# Rattus norvegicus Apon (Apolipoprotein N)

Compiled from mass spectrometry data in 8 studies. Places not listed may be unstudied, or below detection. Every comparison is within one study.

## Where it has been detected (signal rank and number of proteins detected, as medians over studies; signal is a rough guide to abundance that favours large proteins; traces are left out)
• blood plasma  no. 110 of 210 (2 studies, 99 to 120)
• blood  no. 640 of 1400 (1 study)
• right atrium  no. 3100 of 5700 (1 study)
• left atrium  no. 3200 of 5600 (1 study)
• left ventricle  no. 3300 of 5400 (1 study)
• neurointermediate lobe of pituitary  no. 4100 of 7000 (1 study)
• right ventricle  no. 3700 of 5300 (1 study)
• glomerulus  no. 4300 of 6200 (1 study)

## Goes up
• low-dose disulfiram vs control diet [liver of adult male Sprague-Dawley rats fed a standard diet]: 1.6x (n=8)
• high-dose disulfiram vs control diet [liver of adult male Sprague-Dawley rats fed a standard diet]: 1.6x (n=8)
• 3 h after oleic acid vs before treatment [lung tissue of rats]: 5.9x (n=3)
• 6 h after oleic acid vs before treatment [lung tissue of rats]: 4.1x (n=3)

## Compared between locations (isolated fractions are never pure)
• defect callus with scaffold vs contralateral bone, non-diabetic rats, 21 days [femoral bone tissue of rats]: 2.3x lower (n=4)
• right atrium vs right ventricle [heart tissue of rats]: 1.9x higher (n=3)